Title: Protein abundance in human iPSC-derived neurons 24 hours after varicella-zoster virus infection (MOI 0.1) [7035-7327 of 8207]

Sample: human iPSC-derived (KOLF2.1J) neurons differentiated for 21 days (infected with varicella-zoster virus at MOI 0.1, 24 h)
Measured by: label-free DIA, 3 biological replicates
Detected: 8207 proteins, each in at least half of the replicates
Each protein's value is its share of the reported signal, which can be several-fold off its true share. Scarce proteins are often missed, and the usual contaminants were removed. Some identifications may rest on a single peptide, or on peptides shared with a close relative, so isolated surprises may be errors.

Rank	Gene	Description	Organism	Share (ppm)
7035	CHRNB3	Neuronal acetylcholine receptor subunit beta-3	Homo sapiens	2.7
7036	ORF2	Membrane protein 2	Varicella-zoster virus	2.7
7037	B4GALT4	Beta-1,4-galactosyltransferase 4	Homo sapiens	2.7
7038	CABIN1	Calcineurin-binding protein cabin-1	Homo sapiens	2.7
7039	CYB561D2	Transmembrane reductase CYB561D2	Homo sapiens	2.7
7040	SCRT2	Transcriptional repressor scratch 2	Homo sapiens	2.7
7041	CLASRP	CLK4-associating serine/arginine rich protein	Homo sapiens	2.7
7042	OTUD7A	OTU domain-containing protein 7A	Homo sapiens	2.7
7043	SIK2	Serine/threonine-protein kinase SIK2	Homo sapiens	2.7
7044	CHD1L	Chromodomain-helicase-DNA-binding protein 1-like	Homo sapiens	2.7
7045	SPRYD3	SPRY domain-containing protein 3	Homo sapiens	2.7
7046	GLRA2	Glycine receptor subunit alpha-2	Homo sapiens	2.7
7047	SLC45A4	Solute carrier family 45 member 4	Homo sapiens	2.7
7048	TMEM248	Transmembrane protein 248	Homo sapiens	2.7
7049	ZNF536	Zinc finger protein 536	Homo sapiens	2.7
7050	LETM2	LETM1 domain-containing protein LETM2, mitochondrial	Homo sapiens	2.7
7051	PCDH11X/PCDH11Y	Protocadherin-11 X-linked	Homo sapiens	2.7
7052	TTC8	Tetratricopeptide repeat protein 8	Homo sapiens	2.7
7053	GMPR	GMP reductase 1	Homo sapiens	2.6
7054	PRDM11	PR domain-containing protein 11	Homo sapiens	2.6
7055	RELL2	RELT-like protein 2	Homo sapiens	2.6
7056	UBE2B	Ubiquitin-conjugating enzyme E2 B	Homo sapiens	2.6
7057	RPAP2	Putative RNA polymerase II subunit B1 CTD phosphatase RPAP2	Homo sapiens	2.6
7058	PAFAH2	Platelet-activating factor acetylhydrolase 2, cytoplasmic	Homo sapiens	2.6
7059	TM2D1	TM2 domain-containing protein 1	Homo sapiens	2.6
7060	NSUN3	tRNA (cytosine(34)-C(5))-methyltransferase, mitochondrial	Homo sapiens	2.6
7061	LTV1	Protein LTV1 homolog	Homo sapiens	2.6
7062	PAPPA	Pappalysin-1	Homo sapiens	2.6
7063	LMTK2	Serine/threonine-protein kinase LMTK2	Homo sapiens	2.6
7064	PNMA3	Paraneoplastic antigen Ma3	Homo sapiens	2.6
7065	DROSHA	Ribonuclease 3	Homo sapiens	2.6
7066	SLC24A2	Sodium/potassium/calcium exchanger 2	Homo sapiens	2.6
7067	ADAM17	Disintegrin and metalloproteinase domain-containing protein 17	Homo sapiens	2.6
7068	ENC1	Ectoderm-neural cortex protein 1	Homo sapiens	2.6
7069	IFT74	Intraflagellar transport protein 74 homolog	Homo sapiens	2.6
7070	SLC39A9	Zinc transporter ZIP9	Homo sapiens	2.6
7071	ZFX/ZFY	Zinc finger X-chromosomal protein	Homo sapiens	2.6
7072	TRIP13	Pachytene checkpoint protein 2 homolog	Homo sapiens	2.6
7073	ZFC3H1	Zinc finger C3H1 domain-containing protein	Homo sapiens	2.6
7074	ROR1	Inactive tyrosine-protein kinase transmembrane receptor ROR1	Homo sapiens	2.6
7075	DNAJC12	DnaJ homolog subfamily C member 12	Homo sapiens	2.6
7076	MIDEAS	Mitotic deacetylase-associated SANT domain protein	Homo sapiens	2.6
7077	BSDC1	BSD domain-containing protein 1	Homo sapiens	2.6
7078	PCGF2	Polycomb group RING finger protein 2	Homo sapiens	2.6
7079	KMT2A	Histone-lysine N-methyltransferase 2A	Homo sapiens	2.6
7080	TPK1	Thiamine pyrophosphokinase 1	Homo sapiens	2.6
7081	SECISBP2L	Selenocysteine insertion sequence-binding protein 2-like	Homo sapiens	2.6
7082	RCBTB2	RCC1 and BTB domain-containing protein 2	Homo sapiens	2.6
7083	MNAT1	CDK-activating kinase assembly factor MAT1	Homo sapiens	2.6
7084	GPR161	G-protein coupled receptor 161	Homo sapiens	2.6
7085	DET1	DET1 homolog	Homo sapiens	2.6
7086	RTN4RL1	Reticulon-4 receptor-like 1	Homo sapiens	2.6
7087	MEF2A/MEF2D/MEF2C	Myocyte-specific enhancer factor 2A	Homo sapiens	2.6
7088	PAXIP1	PAX-interacting protein 1	Homo sapiens	2.6
7089	PEX19	Peroxisomal biogenesis factor 19	Homo sapiens	2.6
7090	TAF6	Transcription initiation factor TFIID subunit 6	Homo sapiens	2.6
7091	COMMD6	COMM domain-containing protein 6	Homo sapiens	2.6
7092	DUS1L	tRNA-dihydrouridine(16/17) synthase [NAD(P)(+)]-like	Homo sapiens	2.5
7093	CFAP418	Cilia- and flagella-associated protein 418	Homo sapiens	2.5
7094	S100A13	Protein S100-A13	Homo sapiens	2.5
7095	MGLL	Monoglyceride lipase	Homo sapiens	2.5
7096	EPC2	Enhancer of polycomb homolog 2	Homo sapiens	2.5
7097	SENP2	Sentrin-specific protease 2	Homo sapiens	2.5
7098	ACSF2	Medium-chain acyl-CoA ligase ACSF2, mitochondrial	Homo sapiens	2.5
7099	JAKMIP3	Janus kinase and microtubule-interacting protein 3	Homo sapiens	2.5
7100	BAP1	Ubiquitin carboxyl-terminal hydrolase BAP1	Homo sapiens	2.5
7101	ZNF362	Zinc finger protein 362	Homo sapiens	2.5
7102	ERCC5	DNA excision repair protein ERCC-5	Homo sapiens	2.5
7103	SOBP	Sine oculis-binding protein homolog	Homo sapiens	2.5
7104	SMPD2	Sphingomyelin phosphodiesterase 2	Homo sapiens	2.5
7105	ARHGEF10	Rho guanine nucleotide exchange factor 10	Homo sapiens	2.5
7106	ITGA1	Integrin alpha-1	Homo sapiens	2.5
7107	ADCY1	Adenylate cyclase type 1	Homo sapiens	2.5
7108	RIMKLA	N-acetylaspartylglutamate synthase A	Homo sapiens	2.5
7109	TIRAP	Toll/interleukin-1 receptor domain-containing adapter protein	Homo sapiens	2.5
7110	CENPB	Major centromere autoantigen B	Homo sapiens	2.5
7111	C19orf53	Leydig cell tumor 10 kDa protein homolog	Homo sapiens	2.5
7112	MGAT5B	Alpha-1,6-mannosylglycoprotein 6-beta-N-acetylglucosaminyltransferase B	Homo sapiens	2.5
7113	SEMA3E	Semaphorin-3E	Homo sapiens	2.5
7114	PTPRK/PTPRM	Receptor-type tyrosine-protein phosphatase kappa	Homo sapiens	2.5
7115	NCOA6	Nuclear receptor coactivator 6	Homo sapiens	2.5
7116	MELK	Maternal embryonic leucine zipper kinase	Homo sapiens	2.5
7117	BUB1	Mitotic checkpoint serine/threonine-protein kinase BUB1	Homo sapiens	2.5
7118	UBAP1	Ubiquitin-associated protein 1	Homo sapiens	2.5
7119	METTL2A/METTL2B	tRNA N(3)-cytidine methyltransferase METTL2A	Homo sapiens	2.5
7120	SLC4A2	Anion exchange protein 2	Homo sapiens	2.5
7121	CD320	CD320 antigen	Homo sapiens	2.5
7122	NSMCE2	E3 SUMO-protein ligase NSE2	Homo sapiens	2.5
7123	REL	Proto-oncogene c-Rel	Homo sapiens	2.5
7124	ARAF	Serine/threonine-protein kinase A-Raf	Homo sapiens	2.5
7125	BMPR1A	Bone morphogenetic protein receptor type-1A	Homo sapiens	2.5
7126	KIF7	Kinesin-like protein KIF7	Homo sapiens	2.5
7127	GCHFR	GTP cyclohydrolase 1 feedback regulatory protein	Homo sapiens	2.5
7128	HMGXB4	HMG domain-containing protein 4	Homo sapiens	2.5
7129	STOX2	Storkhead-box protein 2	Homo sapiens	2.5
7130	COP1	E3 ubiquitin-protein ligase COP1	Homo sapiens	2.5
7131	REPS2	RalBP1-associated Eps domain-containing protein 2	Homo sapiens	2.5
7132	IFT80	Intraflagellar transport protein 80 homolog	Homo sapiens	2.5
7133	LARP1B	La-related protein 1B	Homo sapiens	2.4
7134	CLK2	Dual specificity protein kinase CLK2	Homo sapiens	2.4
7135	STX4	Syntaxin-4	Homo sapiens	2.4
7136	ABHD14A	Protein ABHD14A	Homo sapiens	2.4
7137	KMT2B	Histone-lysine N-methyltransferase 2B	Homo sapiens	2.4
7138	CHRM2	Muscarinic acetylcholine receptor M2	Homo sapiens	2.4
7139	SLC29A2	Equilibrative nucleoside transporter 2	Homo sapiens	2.4
7140	DNTTIP1	Deoxynucleotidyltransferase terminal-interacting protein 1	Homo sapiens	2.4
7141	GAS6	Growth arrest-specific protein 6	Homo sapiens	2.4
7142	CHFR	E3 ubiquitin-protein ligase CHFR	Homo sapiens	2.4
7143	ATR	Serine/threonine-protein kinase ATR	Homo sapiens	2.4
7144	MBIP	MAP3K12-binding inhibitory protein 1	Homo sapiens	2.4
7145	ATF7/ATF2	Cyclic AMP-dependent transcription factor ATF-7	Homo sapiens	2.4
7146	GIGYF1	GRB10-interacting GYF protein 1	Homo sapiens	2.4
7147	KIAA1671	Uncharacterized protein KIAA1671	Homo sapiens	2.4
7148	TRPC4/TRPC5	Short transient receptor potential channel 4	Homo sapiens	2.4
7149	VANGL1	Vang-like protein 1	Homo sapiens	2.4
7150	ANKRD16	Ankyrin repeat domain-containing protein 16	Homo sapiens	2.4
7151	GRM4	Metabotropic glutamate receptor 4	Homo sapiens	2.4
7152	AMY1A/AMY1C/AMY2A/…	Alpha-amylase 1A	Homo sapiens	2.4
7153	GAS2L3	GAS2-like protein 3	Homo sapiens	2.4
7154	GKAP1	G kinase-anchoring protein 1	Homo sapiens	2.4
7155	LIFR	Leukemia inhibitory factor receptor	Homo sapiens	2.4
7156	CDK2	Cyclin-dependent kinase 2	Homo sapiens	2.4
7157	PYGL	Glycogen phosphorylase, liver form	Homo sapiens	2.4
7158	GNPTAB	N-acetylglucosamine-1-phosphotransferase subunits alpha/beta	Homo sapiens	2.4
7159	SPIN2B/SPIN2A	Spindlin-2B	Homo sapiens	2.4
7160	MIEF2	Mitochondrial dynamics protein MID49	Homo sapiens	2.4
7161	ELOVL6	Very long chain fatty acid elongase 6	Homo sapiens	2.4
7162	MID1	E3 ubiquitin-protein ligase Midline-1	Homo sapiens	2.4
7163	KCND1	A-type voltage-gated potassium channel KCND1	Homo sapiens	2.4
7164	KLHL20	Kelch-like protein 20	Homo sapiens	2.4
7165	HPS3	BLOC-2 complex member HPS3	Homo sapiens	2.4
7166	KCNN4	Intermediate conductance calcium-activated potassium channel protein 4	Homo sapiens	2.4
7167	CXCR4	C-X-C chemokine receptor type 4	Homo sapiens	2.4
7168	DNAL4	Dynein axonemal light chain 4	Homo sapiens	2.4
7169	CELF6	CUGBP Elav-like family member 6	Homo sapiens	2.4
7170	STK11IP	Serine/threonine-protein kinase 11-interacting protein	Homo sapiens	2.4
7171	GEMIN2	Gem-associated protein 2	Homo sapiens	2.4
7172	RFTN1	Raftlin	Homo sapiens	2.4
7173	KLHL13	Kelch-like protein 13	Homo sapiens	2.4
7174	ADRA2A	Alpha-2A adrenergic receptor	Homo sapiens	2.4
7175	NUS1	Dehydrodolichyl diphosphate synthase complex subunit NUS1	Homo sapiens	2.4
7176	RSRC1	Serine/Arginine-related protein 53	Homo sapiens	2.4
7177	KCNH7	Voltage-gated inwardly rectifying potassium channel KCNH7	Homo sapiens	2.4
7178	ST6GAL1	Beta-galactoside alpha-2,6-sialyltransferase 1	Homo sapiens	2.4
7179	CLEC3B	Tetranectin	Homo sapiens	2.4
7180	CALCOCO2	Calcium-binding and coiled-coil domain-containing protein 2	Homo sapiens	2.4
7181	USP16	Ubiquitin carboxyl-terminal hydrolase 16	Homo sapiens	2.4
7182	GPATCH2	G patch domain-containing protein 2	Homo sapiens	2.4
7183	SNUPN	Snurportin-1	Homo sapiens	2.4
7184	AMOTL2	Angiomotin-like protein 2	Homo sapiens	2.3
7185	AMBRA1	Activating molecule in BECN1-regulated autophagy protein 1	Homo sapiens	2.3
7186	CCNT2	Cyclin-T2	Homo sapiens	2.3
7187	PCMTD2	Protein-L-isoaspartate O-methyltransferase domain-containing protein 2	Homo sapiens	2.3
7188	BAG3	BAG family molecular chaperone regulator 3	Homo sapiens	2.3
7189	NR2C2AP	Nuclear receptor 2C2-associated protein	Homo sapiens	2.3
7190	RUSC2	AP-4 complex accessory subunit RUSC2	Homo sapiens	2.3
7191	EBF2	Transcription factor COE2	Homo sapiens	2.3
7192	FASTKD3	FAST kinase domain-containing protein 3, mitochondrial	Homo sapiens	2.3
7193	ELOVL1	Very long chain fatty acid elongase 1	Homo sapiens	2.3
7194	KLF12	Krueppel-like factor 12	Homo sapiens	2.3
7195	ZNF148	Zinc finger protein 148	Homo sapiens	2.3
7196	PARD6A	Partitioning defective 6 homolog alpha	Homo sapiens	2.3
7197	NFRKB	Nuclear factor related to kappa-B-binding protein	Homo sapiens	2.3
7198	MYO1D/MYO1G	Unconventional myosin-Id	Homo sapiens	2.3
7199	RIT1	GTP-binding protein Rit1	Homo sapiens	2.3
7200	SCARB1	Scavenger receptor class B member 1	Homo sapiens	2.3
7201	TMEM268	Transmembrane protein 268	Homo sapiens	2.3
7202	IFI16	Gamma-interferon-inducible protein 16	Homo sapiens	2.3
7203	DNAAF2	Protein kintoun	Homo sapiens	2.3
7204	DUSP19	Dual specificity protein phosphatase 19	Homo sapiens	2.3
7205	EPHA8	Ephrin type-A receptor 8	Homo sapiens	2.3
7206	THTPA	Thiamine-triphosphatase	Homo sapiens	2.3
7207	FAM98C	Protein FAM98C	Homo sapiens	2.3
7208	TRAK2	Trafficking kinesin-binding protein 2	Homo sapiens	2.3
7209	PHF10	PHD finger protein 10	Homo sapiens	2.3
7210	PRDM10	PR domain zinc finger protein 10	Homo sapiens	2.3
7211	SEMA4A	Semaphorin-4A	Homo sapiens	2.3
7212	PDP2	[Pyruvate dehydrogenase [acetyl-transferring]]-phosphatase 2, mitochondrial	Homo sapiens	2.3
7213	KCTD3	BTB/POZ domain-containing protein KCTD3	Homo sapiens	2.3
7214	GAL3ST3	Galactose-3-O-sulfotransferase 3	Homo sapiens	2.3
7215	ZNF728/ZNF208/ZNF676/…	Zinc finger protein 728	Homo sapiens	2.3
7216	BTBD10	BTB/POZ domain-containing protein 10	Homo sapiens	2.3
7217	GATC	Glutamyl-tRNA(Gln) amidotransferase subunit C, mitochondrial	Homo sapiens	2.3
7218	ZSWIM5	Zinc finger SWIM domain-containing protein 5	Homo sapiens	2.3
7219	LAMTOR5	Ragulator complex protein LAMTOR5	Homo sapiens	2.3
7220	PIGW	Glucosaminyl-phosphatidylinositol-acyltransferase PIGW	Homo sapiens	2.3
7221	RSBN1L	Lysine-specific demethylase RSBN1L	Homo sapiens	2.3
7222	KCNT2	Potassium channel subfamily T member 2	Homo sapiens	2.3
7223	RGS4	Regulator of G-protein signaling 4	Homo sapiens	2.3
7224	BRD7	Bromodomain-containing protein 7	Homo sapiens	2.3
7225	ZBTB34	Zinc finger and BTB domain-containing protein 34	Homo sapiens	2.3
7226	RNF13	E3 ubiquitin-protein ligase RNF13	Homo sapiens	2.3
7227	HERC3	Probable E3 ubiquitin-protein ligase HERC3	Homo sapiens	2.3
7228	C1orf50	Uncharacterized protein C1orf50	Homo sapiens	2.3
7229	JAK2	Tyrosine-protein kinase JAK2	Homo sapiens	2.3
7230	RFX5	DNA-binding protein RFX5	Homo sapiens	2.3
7231	B4GALT1	Beta-1,4-galactosyltransferase 1	Homo sapiens	2.3
7232	LENG1	Leukocyte receptor cluster member 1	Homo sapiens	2.3
7233	RPF1	Ribosome production factor 1	Homo sapiens	2.2
7234	PPP2R3B	Serine/threonine-protein phosphatase 2A regulatory subunit B'' subunit beta	Homo sapiens	2.2
7235	ZNF845/ZNF729/ZNF91/…	Zinc finger protein 845	Homo sapiens	2.2
7236	ZNF423	Zinc finger protein 423	Homo sapiens	2.2
7237	ARRDC1	Arrestin domain-containing protein 1	Homo sapiens	2.2
7238	TAF4	Transcription initiation factor TFIID subunit 4	Homo sapiens	2.2
7239	CD2AP	CD2-associated protein	Homo sapiens	2.2
7240	ABCB9	ABC-type oligopeptide transporter ABCB9	Homo sapiens	2.2
7241	GLS2	Glutaminase liver isoform, mitochondrial	Homo sapiens	2.2
7242	ST3GAL5	Lactosylceramide alpha-2,3-sialyltransferase	Homo sapiens	2.2
7243	R3HDM4	R3H domain-containing protein 4	Homo sapiens	2.2
7244	TAF2	Transcription initiation factor TFIID subunit 2	Homo sapiens	2.2
7245	CCNT1/CCNT2	Cyclin-T1	Homo sapiens	2.2
7246	GALR1	Galanin receptor type 1	Homo sapiens	2.2
7247	BRD8	Bromodomain-containing protein 8	Homo sapiens	2.2
7248	PLPP7	Inactive phospholipid phosphatase 7	Homo sapiens	2.2
7249	AKAP11	A-kinase anchor protein 11	Homo sapiens	2.2
7250	TMCC3	Transmembrane and coiled-coil domain protein 3	Homo sapiens	2.2
7251	CDK14	Cyclin-dependent kinase 14	Homo sapiens	2.2
7252	MTERF2	Transcription termination factor 2, mitochondrial	Homo sapiens	2.2
7253	TMEM260	Protein O-mannosyl-transferase TMEM260	Homo sapiens	2.2
7254	C1orf122	Uncharacterized protein C1orf122	Homo sapiens	2.2
7255	IRF9	Interferon regulatory factor 9	Homo sapiens	2.2
7256	ZC3H6	Zinc finger CCCH domain-containing protein 6	Homo sapiens	2.2
7257	DOCK5	Dedicator of cytokinesis protein 5	Homo sapiens	2.2
7258	PPP1R16B	Protein phosphatase 1 regulatory inhibitor subunit 16B	Homo sapiens	2.2
7259	MTCL1	Microtubule cross-linking factor 1	Homo sapiens	2.2
7260	KAT6A	Histone acetyltransferase KAT6A	Homo sapiens	2.2
7261	ERCC8	DNA excision repair protein ERCC-8	Homo sapiens	2.2
7262	PRDM2	PR domain zinc finger protein 2	Homo sapiens	2.2
7263	GOLM2	Protein GOLM2	Homo sapiens	2.2
7264	YBX2	Y-box-binding protein 2	Homo sapiens	2.2
7265	SDF4	45 kDa calcium-binding protein	Homo sapiens	2.2
7266	IFNGR1	Interferon gamma receptor 1	Homo sapiens	2.2
7267	BRINP2	BMP/retinoic acid-inducible neural-specific protein 2	Homo sapiens	2.2
7268	CCNL2	Cyclin-L2	Homo sapiens	2.2
7269	CD36	Platelet glycoprotein 4	Homo sapiens	2.2
7270	VWA5B2	von Willebrand factor A domain-containing protein 5B2	Homo sapiens	2.2
7271	SFT2D3	Vesicle transport protein SFT2C	Homo sapiens	2.2
7272	VEZF1	Vascular endothelial zinc finger 1	Homo sapiens	2.2
7273	IKZF4	Zinc finger protein Eos	Homo sapiens	2.2
7274	SLC19A1	Reduced folate transporter	Homo sapiens	2.1
7275	ING2	Inhibitor of growth protein 2	Homo sapiens	2.1
7276	SNX7	Sorting nexin-7	Homo sapiens	2.1
7277	NYNRIN	Protein NYNRIN	Homo sapiens	2.1
7278	CDKN1C	Cyclin-dependent kinase inhibitor 1C	Homo sapiens	2.1
7279	AMIGO3	Amphoterin-induced protein 3	Homo sapiens	2.1
7280	MSL3/MSL3B	MSL complex subunit 3	Homo sapiens	2.1
7281	WIPI1	WD repeat domain phosphoinositide-interacting protein 1	Homo sapiens	2.1
7282	SLC35C2	Solute carrier family 35 member C2	Homo sapiens	2.1
7283	CALCOCO1	Calcium-binding and coiled-coil domain-containing protein 1	Homo sapiens	2.1
7284	TSPO	Translocator protein	Homo sapiens	2.1
7285	KXD1	KxDL motif-containing protein 1	Homo sapiens	2.1
7286	UBN2	Ubinuclein-2	Homo sapiens	2.1
7287	PLEKHG3	Pleckstrin homology domain-containing family G member 3	Homo sapiens	2.1
7288	RND2	Rho-related GTP-binding protein RhoN	Homo sapiens	2.1
7289	MBLAC1	Metallo-beta-lactamase domain-containing protein 1	Homo sapiens	2.1
7290	EGFR	Epidermal growth factor receptor	Homo sapiens	2.1
7291	TMEM62	Transmembrane protein 62	Homo sapiens	2.1
7292	SLC35G2	Solute carrier family 35 member G2	Homo sapiens	2.1
7293	GRN	Progranulin	Homo sapiens	2.1
7294	POLR2J	DNA-directed RNA polymerase II subunit RPB11-a	Homo sapiens	2.1
7295	ESS2	Splicing factor ESS-2 homolog	Homo sapiens	2.1
7296	TYW1	S-adenosyl-L-methionine-dependent tRNA 4-demethylwyosine synthase TYW1	Homo sapiens	2.1
7297	MAP3K13	Mitogen-activated protein kinase kinase kinase 13	Homo sapiens	2.1
7298	FBRSL1	Fibrosin-1-like protein	Homo sapiens	2.1
7299	ANKH	Mineralization regulator ANKH	Homo sapiens	2.1
7300	MED15	Mediator of RNA polymerase II transcription subunit 15	Homo sapiens	2.1
7301	RUNX1T1/CBFA2T2	Protein CBFA2T1	Homo sapiens	2.1
7302	CCDC28B	Coiled-coil domain-containing protein 28B	Homo sapiens	2.1
7303	TRAF3IP1	TRAF3-interacting protein 1	Homo sapiens	2.1
7304	MBD2	Methyl-CpG-binding domain protein 2	Homo sapiens	2.1
7305	GXYLT1	Glucoside xylosyltransferase 1	Homo sapiens	2.1
7306	FAM193A	Protein FAM193A	Homo sapiens	2.1
7307	TMEM185B/TMEM185A	Transmembrane protein 185B	Homo sapiens	2.1
7308	STARD3	StAR-related lipid transfer protein 3	Homo sapiens	2.1
7309	PFKFB3	6-phosphofructo-2-kinase/fructose-2,6-bisphosphatase 3	Homo sapiens	2.1
7310	SC5D	Lathosterol oxidase	Homo sapiens	2.1
7311	C6orf120	UPF0669 protein C6orf120	Homo sapiens	2.1
7312	NSMAF	Protein FAN	Homo sapiens	2.1
7313	CHCHD4	Mitochondrial intermembrane space import and assembly protein 40	Homo sapiens	2.1
7314	CDK4	Cyclin-dependent kinase 4	Homo sapiens	2.1
7315	DGKD	Diacylglycerol kinase delta	Homo sapiens	2.1
7316	CDYL2	Chromodomain Y-like protein 2	Homo sapiens	2.1
7317	HSF1	Heat shock factor protein 1	Homo sapiens	2.1
7318	CYBA	Cytochrome b-245 light chain	Homo sapiens	2.1
7319	DYNC2I1	Cytoplasmic dynein 2 intermediate chain 1	Homo sapiens	2.1
7320	MFAP3	Microfibril-associated glycoprotein 3	Homo sapiens	2.1
7321	ZCRB1	Zinc finger CCHC-type and RNA-binding motif-containing protein 1	Homo sapiens	2.1
7322	CCDC186	Coiled-coil domain-containing protein 186	Homo sapiens	2.1
7323	GALNT7	N-acetylgalactosaminyltransferase 7	Homo sapiens	2.1
7324	HTRA1	Serine protease HTRA1	Homo sapiens	2
7325	GTPBP8	GTP-binding protein 8	Homo sapiens	2
7326	ARMCX4	Armadillo repeat-containing X-linked protein 4	Homo sapiens	2
7327	FGGY	FGGY carbohydrate kinase domain-containing protein	Homo sapiens	2